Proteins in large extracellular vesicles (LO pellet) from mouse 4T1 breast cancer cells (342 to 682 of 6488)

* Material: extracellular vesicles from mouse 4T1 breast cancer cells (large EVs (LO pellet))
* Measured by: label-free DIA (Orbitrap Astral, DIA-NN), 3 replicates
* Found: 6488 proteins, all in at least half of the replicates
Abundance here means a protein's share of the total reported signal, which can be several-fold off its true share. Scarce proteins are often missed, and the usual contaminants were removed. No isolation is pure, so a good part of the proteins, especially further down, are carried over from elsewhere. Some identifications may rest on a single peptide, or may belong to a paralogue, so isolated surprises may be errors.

| Gene | Amount (%) | Annotated in |
| --- | --- | --- |
| Slco2a1 | 0.056 | cell membrane and basal cell membrane |
| Tmed10 | 0.056 | endoplasmic reticulum and Golgi |
| Septin2 | 0.056 | cytoplasm and cytoskeleton |
| Acot7 | 0.055 | cytoplasm and cytosol |
| Ncstn | 0.055 | membrane and cytoplasmic vesicle membrane |
| Hnrnpa2b1 | 0.054 | nucleus and nucleoplasm |
| Ncl | 0.054 | nucleus and nucleolus |
| Ide | 0.054 | cytoplasm and cytosol |
| Rab10 | 0.053 | cytoplasmic vesicle membrane and Golgi |
| Pgd | 0.053 | cytoplasm |
| Eif3f | 0.053 | cytoplasm |
| Vcl | 0.053 | cell membrane and cell junction |
| Psmd13 | 0.053 |  |
| Podxl | 0.052 | apical cell membrane and cell projection |
| Snrpb | 0.052 | cytoplasm and cytosol |
| Got2 | 0.052 | mitochondrion and cell membrane |
| Hnrnpu | 0.051 | nucleus and chromosome |
| Pdcd6 | 0.051 | endoplasmic reticulum and cytoplasmic vesicle |
| Rab18 | 0.051 | endoplasmic reticulum and Golgi |
| Rpl27 | 0.051 | cytoplasm and cytosol |
| Hspa4 | 0.051 | cytoplasm |
| Flot2 | 0.051 | cell membrane and membrane |
| Alpl | 0.05 | cell membrane and extracellular vesicle membrane |
| Psat1 | 0.05 |  |
| Naca | 0.05 | cytoplasm and nucleus |
| Itgb5 | 0.05 | cell membrane |
| Copa | 0.05 | cytoplasm and Golgi |
| Ddx39a | 0.05 | nucleus and cytoplasm |
| Mal2 | 0.05 | cell membrane and apical cell membrane |
| Adss2 | 0.05 | cytoplasm and mitochondrion |
| Ppat | 0.05 |  |
| Capza2 | 0.05 |  |
| Slc44a1 | 0.05 | cell membrane and mitochondrion |
| Capza1 | 0.05 | cytoplasm and cytoskeleton |
| Mvp | 0.049 | cytoplasm and nucleus |
| Flna | 0.049 | cytoplasm and cell cortex |
| Gnl1 | 0.049 |  |
| Nars1 | 0.049 | cytoplasm |
| Plxnb2 | 0.049 | cell membrane |
| Dlst | 0.049 | mitochondrion and nucleus |
| Rdx | 0.049 | cell membrane and cytoplasm |
| Capzb | 0.049 | cytoplasm and cytoskeleton |
| Psma4 | 0.049 | cytoplasm and nucleus |
| Arpc5 | 0.049 | cytoplasm and cytoskeleton |
| Sec61b | 0.048 | endoplasmic reticulum |
| Ssr4 | 0.048 | endoplasmic reticulum |
| Eif2s3x | 0.048 | cytoplasm and cytosol |
| Ube2v1 | 0.048 | nucleus |
| Rpl10 | 0.048 | cytoplasm |
| Sri | 0.048 | cytoplasm and sarcoplasmic reticulum membrane |
| Ap2m1 | 0.048 | cell membrane and membrane |
| Eif3k | 0.048 | nucleus and cytoplasm |
| Vps26a | 0.048 | cytoplasm and endosome membrane |
| Rars1 | 0.048 | cytoplasm and cytosol |
| Tmem109 | 0.048 | nucleus and endoplasmic reticulum |
| Paics | 0.048 |  |
| Tubb4a | 0.048 | cytoplasm and cytoskeleton |
| Itga5 | 0.048 | cell membrane and cell junction |
| Ftl1 | 0.047 | cytoplasm and cytoplasmic vesicle |
| Snrpd2 | 0.047 | cytoplasm and cytosol |
| Tgm2 | 0.047 | cytoplasm and cytosol |
| Srm | 0.047 |  |
| Prom2 | 0.047 | apical cell membrane and basolateral cell membrane |
| Gdi2 | 0.046 | cytoplasm and membrane |
| Farsb | 0.046 | cytoplasm |
| Clic4 | 0.046 | cytoplasm and cytoskeleton |
| Eif3c | 0.046 | cytoplasm |
| Arl1 | 0.046 | Golgi and membrane |
| Stt3a | 0.046 | endoplasmic reticulum |
| Atp5f1c | 0.046 | mitochondrion |
| G6pdx | 0.046 | cytoplasm and cytosol |
| Prdx5 | 0.046 | mitochondrion and cytoplasm |
| Igf2r | 0.046 | Golgi and endosome membrane |
| Ctnnd1 | 0.046 | cell junction and adherens junction |
| Arf6 | 0.046 | cytoplasm and cytosol |
| Pls3 | 0.046 | cytoplasm |
| Psmd14 | 0.045 |  |
| Ak2 | 0.045 | mitochondrion |
| Psmb1 | 0.045 | cytoplasm and nucleus |
| Eif3e | 0.045 | cytoplasm and nucleus |
| Iars1 | 0.045 | cytoplasm and cytosol |
| Idh2 | 0.045 | mitochondrion |
| Syncrip | 0.045 | nucleus and nucleoplasm |
| Prxl2a | 0.045 | cytoplasm and secreted |
| Psmb6 | 0.045 | cytoplasm and nucleus |
| Rpn2 | 0.045 | endoplasmic reticulum |
| Acly | 0.045 | cytoplasm and cytosol |
| Gstp1 | 0.045 | cytoplasm and mitochondrion |
| Flnb | 0.044 | cytoplasm and cell cortex |
| Slc29a1 | 0.044 | basolateral cell membrane and apical cell membrane |
| Psmd6 | 0.044 |  |
| Asns | 0.044 |  |
| Marcksl1 | 0.044 | cytoplasm and cytoskeleton |
| Arhgef38 | 0.044 |  |
| Kif23 | 0.044 | nucleus and cytoplasm |
| Thbs1 | 0.044 | secreted and cell surface |
| Ehd4 | 0.044 | early endosome membrane and recycling endosome membrane |
| Slc44a2 | 0.043 | cell membrane and mitochondrion |
| Ergic1 | 0.043 | endoplasmic reticulum and Golgi |
| Dpysl2 | 0.043 | cytoplasm and cytosol |
| Tln1 | 0.043 | cell projection and ruffle membrane |
| Ap2s1 | 0.043 | cell membrane and membrane |
| Mat2a | 0.043 |  |
| Cdh1 | 0.043 | cell junction and adherens junction |
| Txnl1 | 0.043 | cytoplasm and nucleus |
| Arpc2 | 0.042 | cytoplasm and cytoskeleton |
| Xpo1 | 0.042 | cytoplasm and nucleus |
| Txn | 0.042 | nucleus and cytoplasm |
| Sars1 | 0.042 | cytoplasm and nucleus |
| Kars1 | 0.042 | cytoplasm and cytosol |
| Arpc1b | 0.042 | cytoplasm and cytoskeleton |
| Psmb7 | 0.042 | cytoplasm and nucleus |
| Actr2 | 0.042 | cytoplasm and cytoskeleton |
| Atp5pd | 0.042 | mitochondrion |
| Idh1 | 0.042 | cytoplasm and cytosol |
| Eif3a | 0.042 | cytoplasm and cytoskeleton |
| Cand1 | 0.042 | cytoplasm and nucleus |
| Snrpd3 | 0.042 | cytoplasm and cytosol |
| Prpf19 | 0.042 | nucleus and nucleoplasm |
| Lgals3 | 0.041 | cytoplasm and nucleus |
| Nap1l4 | 0.041 | nucleus and cytoplasm |
| Mlec | 0.041 | endoplasmic reticulum |
| Psma2 | 0.041 | cytoplasm and nucleus |
| Rpl24 | 0.041 | cytoplasm |
| Rhoc | 0.041 | cell membrane and cleavage furrow |
| Itgb6 | 0.041 | cell membrane and cell junction |
| Shmt2 | 0.041 | mitochondrion and cytoplasm |
| Psmd3 | 0.041 |  |
| Cyfip1 | 0.04 | cytoplasm and perinuclear region |
| Mcam | 0.04 | membrane |
| Rnh1 | 0.04 | cytoplasm and nucleus |
| Snx9 | 0.04 | cytoplasmic vesicle membrane and cell membrane |
| Tmprss11e | 0.04 | cell membrane and secreted |
| Slc12a2 | 0.04 | basolateral cell membrane |
| Psmd8 | 0.04 |  |
| Esyt2 | 0.039 | cell membrane and endoplasmic reticulum |
| Eif2s1 | 0.039 | cytoplasm and stress granule |
| Ralb | 0.039 | cell membrane and midbody |
| Lasp1 | 0.039 | cytoplasm and cell cortex |
| Ddx17 | 0.039 | nucleus and nucleolus |
| Sec61a1 | 0.039 | endoplasmic reticulum |
| Csnk2a1 | 0.039 | nucleus |
| Rnpep | 0.039 | secreted |
| Pacsin2 | 0.038 | cytoplasm and cytoskeleton |
| Isyna1 | 0.038 | cytoplasm |
| Ola1 | 0.038 | cytoplasm and nucleus |
| Fam162a | 0.038 | mitochondrion |
| Hpcal1 | 0.038 | membrane |
| Hmox2 | 0.038 | microsome membrane and endoplasmic reticulum |
| Snx2 | 0.038 | early endosome membrane and cell projection |
| Mmp14 | 0.038 | cell membrane and melanosome |
| Hnrnpa1 | 0.038 | nucleus and cytoplasm |
| Blmh | 0.038 | cytoplasm and cytoplasmic granule |
| H1-3 | 0.038 | nucleus and chromosome |
| Psma5 | 0.037 | cytoplasm and nucleus |
| Serpinh1 | 0.037 | endoplasmic reticulum |
| Nsdhl | 0.037 | endoplasmic reticulum and lipid droplet |
| Ap2a1 | 0.037 | cell membrane and membrane |
| Ndrg1 | 0.037 | cytoplasm and cytosol |
| Gars1 | 0.037 | cytoplasm and mitochondrion |
| Ap2b1 | 0.037 | cell membrane and membrane |
| Actbl2 | 0.037 | cytoplasm and cytoskeleton |
| Ganab | 0.037 | endoplasmic reticulum and Golgi |
| Entpd3 | 0.037 | cell membrane |
| Cacybp | 0.037 | nucleus and cytoplasm |
| Myo1c | 0.037 | cytoplasm and nucleus |
| Scarb1 | 0.037 | cell membrane and membrane |
| Tars1 | 0.037 | cytoplasm |
| Rab5a | 0.037 | cell membrane and early endosome membrane |
| Maoa | 0.037 | mitochondrion |
| Rps27 | 0.036 | cytoplasm and nucleus |
| Ppp1ca | 0.036 | cytoplasm and nucleus |
| Mov10 | 0.036 | cytoplasm and p-body |
| Cox7c | 0.036 | mitochondrion |
| Trim16 | 0.036 | cytoplasm |
| Cpd | 0.036 | cell membrane |
| Mtatp8 | 0.036 | mitochondrion |
| H2-L | 0.036 | membrane |
| Chmp4b | 0.036 | cytoplasm and cytosol |
| U2af2 | 0.036 | nucleus |
| Psmd7 | 0.036 |  |
| Kif5b | 0.036 | cytoplasm and cytoskeleton |
| Txnrd1 | 0.036 | cytoplasm |
| Ppp3ca | 0.035 | cytoplasm and cell membrane |
| Aco2 | 0.035 | mitochondrion |
| Dnm1l | 0.035 | cytoplasm and cytosol |
| Uqcrq | 0.035 | mitochondrion |
| Glo1 | 0.035 |  |
| Pafah1b2 | 0.035 | cytoplasm |
| Slc25a13 | 0.035 | mitochondrion |
| Rps15 | 0.034 | cytoplasm |
| Galk1 | 0.034 |  |
| Mthfd1 | 0.034 | cytoplasm |
| Rpl36 | 0.034 | cytoplasm and cytosol |
| Gsn | 0.034 | cytoplasm and cytoskeleton |
| Fdps | 0.034 | cytoplasm |
| Cs | 0.034 | mitochondrion |
| Prmt1 | 0.034 | nucleus and nucleoplasm |
| Rtp4 | 0.033 | membrane and cytoplasm |
| Vps35 | 0.033 | cytoplasm and membrane |
| Psmc2 | 0.033 | cytoplasm |
| Ostc | 0.033 | endoplasmic reticulum and membrane |
| Golga7 | 0.033 | Golgi |
| Mtch2 | 0.033 | mitochondrion |
| Adsl | 0.033 |  |
| Vapa | 0.033 | endoplasmic reticulum and cell membrane |
| Pafah1b1 | 0.033 | cytoplasm and cytoskeleton |
| Psmd2 | 0.033 |  |
| Ndufa4 | 0.033 | mitochondrion |
| Pgls | 0.032 | cytoplasm |
| Rps21 | 0.032 | cytoplasm and cytosol |
| Slc1a4 | 0.032 | membrane and melanosome |
| Npepps | 0.032 | cytoplasm and cytosol |
| Psmb3 | 0.032 | cytoplasm and nucleus |
| Nudc | 0.032 | cytoplasm and cytoskeleton |
| Sypl1 | 0.032 | cytoplasmic vesicle membrane and melanosome |
| Fmnl2 | 0.032 |  |
| Sdcbp | 0.032 | cell junction and focal adhesion |
| Fkbp1a | 0.032 | cytoplasm and cytosol |
| Psmb5 | 0.032 | cytoplasm and nucleus |
| Erlin2 | 0.032 | endoplasmic reticulum |
| Pgm1 | 0.032 | cytoplasm |
| Myo1b | 0.032 |  |
| Atp2a2 | 0.032 | endoplasmic reticulum and sarcoplasmic reticulum membrane |
| Dad1 | 0.032 | endoplasmic reticulum |
| Gpi | 0.032 | cytoplasm and secreted |
| Eif3b | 0.032 | cytoplasm and stress granule |
| Cxadr | 0.031 | cell membrane and basolateral cell membrane |
| Septin11 | 0.031 | cytoplasm and cytoskeleton |
| Gnaq | 0.031 | cell membrane and Golgi |
| Sf3b3 | 0.031 | nucleus |
| Impdh2 | 0.031 | cytoplasm and nucleus |
| Cpne1 | 0.031 | nucleus and cytoplasm |
| Carm1 | 0.031 | nucleus and cytoplasm |
| Flnc | 0.031 | cytoplasm and membrane |
| Ipo7 | 0.031 | cytoplasm and nucleus |
| Stx4 | 0.031 | cell membrane and cell projection |
| Get3 | 0.031 | cytoplasm and endoplasmic reticulum |
| Isg15 | 0.031 | cytoplasm and secreted |
| Psma3 | 0.031 | cytoplasm and nucleus |
| Syngr1 | 0.031 | cytoplasmic vesicle and secretory vesicle |
| Rpl28 | 0.03 | cytoplasm |
| Srsf3 | 0.03 | nucleus and cytoplasm |
| Cap1 | 0.03 | cell membrane |
| Msln | 0.03 | cell membrane and Golgi |
| Moxd1 | 0.03 | endoplasmic reticulum |
| Fkbp4 | 0.03 | cytoplasm and cytosol |
| Slc4a11 | 0.03 | cell membrane and basolateral cell membrane |
| Lbr | 0.03 | nucleus and cytoplasm |
| Cd82 | 0.03 | cell membrane and cytoplasmic vesicle |
| Sfpq | 0.03 | nucleus and cytoplasm |
| Eif3l | 0.03 | cytoplasm |
| Dars1 | 0.029 | cytoplasm |
| Ranbp1 | 0.029 |  |
| Cars1 | 0.029 | cytoplasm |
| Gsto1 | 0.029 | cytoplasm and cytosol |
| Preb | 0.029 | endoplasmic reticulum and nucleus |
| Ddx3x | 0.029 | cell membrane and nucleus |
| Abcc1 | 0.029 | cell membrane and basolateral cell membrane |
| Uqcrc1 | 0.029 | mitochondrion |
| Ptk7 | 0.029 | membrane and cell junction |
| Acsl4 | 0.029 | mitochondrion and peroxisome |
| Pura | 0.029 | nucleus |
| Sfxn3 | 0.029 | mitochondrion |
| Ifitm3 | 0.029 | cell membrane and late endosome membrane |
| Atp6v0a1 | 0.029 | cytoplasmic vesicle and clathrin-coated vesicle membrane |
| Spcs1 | 0.029 | endoplasmic reticulum |
| Ptbp1 | 0.029 | nucleus |
| Uqcrfs1 | 0.029 | mitochondrion |
| Lman1 | 0.029 | endoplasmic reticulum and Golgi |
| Dnpep | 0.029 | cytoplasm |
| Nnt | 0.029 | mitochondrion |
| Col18a1 | 0.029 | secreted and extracellular space |
| Rab6a | 0.029 | Golgi and cytoplasmic vesicle |
| Eif3m | 0.028 | cytoplasm |
| Psmd11 | 0.028 |  |
| Nras | 0.028 | cell membrane and Golgi |
| Cept1 | 0.028 | endoplasmic reticulum and nucleus |
| Sfxn1 | 0.028 | mitochondrion |
| Hk1 | 0.028 | mitochondrion and cytoplasm |
| Eif3h | 0.028 | cytoplasm |
| Abi1 | 0.028 | cytoplasm and nucleus |
| Gnai3 | 0.028 | cytoplasm and cell membrane |
| Cystm1 | 0.028 | membrane |
| Ptpa | 0.028 | cytoplasm and nucleus |
| Farp1 | 0.028 | cell membrane and synapse |
| Rpl32 | 0.028 | cytoplasm |
| Vim | 0.028 | cytoplasm and cytoskeleton |
| Hm13 | 0.028 | endoplasmic reticulum and membrane |
| Glg1 | 0.027 | cell membrane and Golgi |
| Lars1 | 0.027 | cytoplasm |
| Ddx6 | 0.027 | cytoplasm and p-body |
| Ano6 | 0.027 | cell membrane |
| Rras2 | 0.027 | cell membrane and Golgi |
| Fabp5 | 0.027 | cytoplasm and nucleus |
| Rpl37a | 0.027 | cytoplasm |
| Tinagl1 | 0.027 | secreted |
| Nutf2 | 0.027 | cytoplasm and cytosol |
| Cldnd1 | 0.027 | cell junction and tight junction |
| Trpv4 | 0.027 | cell membrane and apical cell membrane |
| Got1 | 0.027 | cytoplasm |
| Abce1 | 0.027 | cytoplasm and mitochondrion |
| Sec23b | 0.027 | cytoplasmic vesicle and copii-coated vesicle membrane |
| Myo18a | 0.027 | Golgi and cytoplasm |
| Bmp1 | 0.027 | Golgi and secreted |
| Aldh3b1 | 0.027 | cell membrane |
| St14 | 0.027 | membrane |
| Acat1 | 0.027 | mitochondrion |
| Rab21 | 0.027 | endoplasmic reticulum and Golgi |
| Ptges3 | 0.027 | cytoplasm |
| Cyrib | 0.027 | membrane and mitochondrion |
| Rcc2 | 0.027 | nucleus and nucleolus |
| Psmc3 | 0.027 | cytoplasm and nucleus |
| Lamp2 | 0.026 | lysosome and endosome membrane |
| Akr1b1 | 0.026 | cytoplasm |
| Park7 | 0.026 | cell membrane and cytoplasm |
| Cse1l | 0.026 | cytoplasm and nucleus |
| Ybx1 | 0.026 | cytoplasm and nucleus |
| Dock9 | 0.026 | endomembrane system |
| Copz1 | 0.026 | cytoplasm and Golgi |
| Sgta | 0.026 | cytoplasm and nucleus |
| Vps4b | 0.026 | late endosome membrane |
| Ube2d3 | 0.026 | cell membrane and endosome membrane |
| Rbbp4 | 0.026 | nucleus and chromosome |
| Cnnm4 | 0.026 | cell membrane |
| Cad | 0.026 | cytoplasm and nucleus |
| Prep | 0.026 | cytoplasm |
| Zdhhc20 | 0.026 | Golgi and cell membrane |
| Lin7c | 0.026 | cell membrane and basolateral cell membrane |
| Farsa | 0.026 | cytoplasm |
| Septin9 | 0.026 | cytoplasm and cytoskeleton |
| Fbln2 | 0.026 | secreted and extracellular space |
| Erp29 | 0.026 | endoplasmic reticulum and melanosome |
| Apmap | 0.026 | membrane |
| Far1 | 0.025 | peroxisome |
| Snrnp70 | 0.025 | nucleus and nucleoplasm |
| Capn5 | 0.025 |  |
| Etf1 | 0.025 | cytoplasm |
| Rpl29 | 0.025 | cytoplasm |
| Acp1 | 0.025 | cytoplasm |
| Ipo4 | 0.025 | cytoplasm and nucleus |